# Rattus norvegicus Calu, Calumenin [O35783]

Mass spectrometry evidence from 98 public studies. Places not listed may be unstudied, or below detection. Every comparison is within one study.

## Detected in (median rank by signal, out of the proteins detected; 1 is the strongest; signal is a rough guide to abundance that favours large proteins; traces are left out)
- bone marrow mesenchymal stromal cells — no. 87 of 7300 (1 study)
- cardiac fibroblasts — no. 59 of 2800 (1 study)
- R28 cells — no. 120 of 4200 (1 study)
- RCS cells — no. 120 of 3400 (1 study)
- atrial cardiomyocytes — no. 160 of 4400 (1 study)
- astrocytes — no. 140 of 2200 (2 studies, 140 to 150)
- C6 cells — no. 100 of 1100 (2 studies, 96 to 110)
- spleen — no. 250 of 2600 (1 study)
- cardiomyocytes — no. 350 of 3500 (4 studies, 140 to 580)
- PC12 cells — no. 420 of 3700 (2 studies, 140 to 700)
- right atrium — no. 570 of 5700 (1 study)
- left atrium — no. 600 of 5600 (1 study)
- cultured neuronal cells — no. 740 of 6300 (1 study)
- ovary — no. 470 of 2400 (1 study)
- lung — no. 690 of 5100 (3 studies, 340 to 940)
- cardiomyocyte-neuron co-culture — no. 520 of 2500 (1 study)
- testis — no. 590 of 3000 (4 studies, 490 to 1000)
- submandibular gland — no. 750 of 4700 (1 study)
- primitive heart tube — no. 940 of 7100 (1 study)
- muscle — no. 430 of 1400 (1 study)
- skeletal muscle — no. 590 of 2600 (2 studies, 400 to 780)
- glomerulus — no. 920 of 6200 (1 study)
- liver — no. 680 of 3300 (13 studies, middle half 440 to 720)
- blood — no. 450 of 1400 (1 study)
- heart primordium — no. 1000 of 7200 (1 study)
- INS-1 cells — no. 880 of 5000 (1 study)
- cortical neurons — no. 720 of 3300 (2 studies, 450 to 990)
- left ventricle — no. 970 of 5400 (1 study)
- neurointermediate lobe of pituitary — no. 1200 of 7400 (2 studies, 980 to 1400)
- right ventricle — no. 810 of 3200 (2 studies, 660 to 960)
- periodontal ligament — no. 390 of 600 (1 study)
- kidney tubules — no. 1200 of 5900 (1 study)
- INS-1 832/13 cells — no. 930 of 3200 (1 study)
- liver microtissues — no. 490 of 880 (1 study)
- primary hepatocytes — no. 780 of 2200 (1 study)
- kidney — no. 1100 of 4000 (6 studies, 690 to 1500)
- colon — no. 780 of 1800 (1 study)
- medial amygdala — no. 1300 of 4500 (1 study)
- INS-1E cells — no. 1500 of 6300 (2 studies, 1200 to 1900)
- NR8383 macrophages — no. 740 of 1300 (1 study)
- brain — no. 1200 of 2800 (5 studies, 880 to 1500)
- trigeminal ganglion — no. 1500 of 4800 (1 study)
- heart left ventricle — no. 1300 of 3300 (4 studies, 1100 to 1500)
- oligodendrocyte precursor cells — no. 1400 of 3400 (1 study)
- heart — no. 1100 of 2100 (11 studies, middle half 490 to 1500)
- hippocampus — no. 1700 of 4800 (7 studies, 1500 to 2000)
- spinal cord — no. 1900 of 5500 (4 studies, 1500 to 2700)
- heart ventricle — no. 1200 of 2100 (1 study)
- cerebellar white matter — no. 1900 of 4900 (1 study)
- cerebellum molecular layer — no. 2000 of 5100 (1 study)
- NR8383 cells — no. 1700 of 3700 (2 studies, 680 to 2800)
- neocortex — no. 1700 of 3300 (1 study)
- visual cortex — no. 1300 of 1900 (1 study)
- nucleus accumbens — no. 2300 of 5900 (2 studies, 2100 to 2500)
- spermatids — no. 2000 of 4200 (1 study)
- spermatocytes — no. 2300 of 4300 (1 study)
- medial prefrontal cortex — no. 2400 of 4500 (1 study)
- thymus — no. 2300 of 3800 (1 study)
- lateral septum — no. 2300 of 3800 (1 study)
- frontal cortex — no. 3200 of 4800 (1 study)

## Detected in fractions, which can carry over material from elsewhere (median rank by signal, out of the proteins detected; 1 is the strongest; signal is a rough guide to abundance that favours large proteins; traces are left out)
- L6 myoblasts, membranes — no. 180 of 6200 (1 study)
- cardiomyocytes, membranes and myofilaments — no. 140 of 1500 (1 study)
- INS-1E cells, membranes — no. 590 of 9300 (1 study)
- NR8383 cells, culture medium — no. 130 of 450 (1 study)
- neonatal ventricular myocytes, culture medium — no. 170 of 620 (1 study)
- C6 cells, culture medium — no. 180 of 630 (1 study)
- liver, microsomes — no. 570 of 5400 (1 study)
- hippocampus, synaptoneurosomes — no. 640 of 3800 (1 study)
- spermatids, manchette — no. 490 of 1700 (1 study)
- INS-1E cells, nucleus — no. 2300 of 9300 (1 study)

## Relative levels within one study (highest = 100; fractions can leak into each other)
- right atrium 100, left atrium 95, right ventricle 51, left ventricle 50
- liver 100, spleen 91, lung 70, heart 67, down to brain 19
- lung 100, skeletal muscle 83, testis 62, kidney 50
- liver 100, testis 71, kidney 53, brain 44
- fractions of INS-1E cells: membranes 100, whole 22, nucleus 18, cytoplasm 1

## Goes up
- angiotumoroids of primary rat breast tumor cells co-cultured with adipose-derived microvascular fragments in low-attachment culture vs spheroids of rat adipose-derived microvascular fragments grown in low-attachment culture | angiotumoroid (tumor cells plus microvascular fragments) vs microvascular fragment spheroid | 1.5× (n=4)
- heart tissue of rats | 15 days vs day of myocardial infarction, untreated | 3.2× (n=3)
- hearts of young Sprague-Dawley rats, males and females pooled | doxorubicin vs saline | 2.1× (n=6)
- liver of adult female Wistar rats | pregnancy (day 18 of gestation) vs non-pregnant | 1.6× (n=7)
- neonatal rat ventricular myocytes in culture | Tbx18 transduction vs GFP transduction | 1.8× (n=5)

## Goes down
- rat INS-1E insulinoma cells | thapsigargin 200 nM (16 h) vs untreated | 1.3× (n=2)
- rat INS-1E insulinoma cells | thapsigargin 200 nM (24 h) vs untreated | 1.5× (n=2)

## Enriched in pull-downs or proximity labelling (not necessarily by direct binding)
- RFP-Trap pull-downs from neonatal rat ventricular myocytes | PDE3A1-mCherry pull-down vs mCherry alone | 8.6× (n=3)
- RFP-Trap pull-downs from neonatal rat ventricular myocytes | PDE3A2-mCherry pull-down vs mCherry alone | 6.3× (n=3)

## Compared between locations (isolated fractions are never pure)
- Rattus norvegicus | brain vs liver | 2.2× lower (n=3)
- Rattus norvegicus | cardiac fibroblasts vs cardiomyocytes | 1.8× higher (n=3)
- Rattus norvegicus INS-1E cells | cytoplasm vs total lysate | 15× lower (n=3)
- Rattus norvegicus INS-1E cells | membrane fraction vs total lysate | 3.7× higher (n=3)
- Rattus norvegicus | kidney vs liver | 1.9× lower (n=3)
- heart tissue of rats | left atrium vs left ventricle | 1.8× higher (n=3)
- Rattus norvegicus | liver vs brain | 4.9× higher (n=8, technical repeats)
- Rattus norvegicus | lung vs kidney | 1.9× higher (n=4)
- heart tissue of rats | right atrium vs right ventricle | 1.8× higher (n=3)
- Rattus norvegicus | leg muscle vs kidney | 1.8× higher (n=4)
- Rattus norvegicus | testis vs liver, both fresh frozen | 2.3× lower (n=4)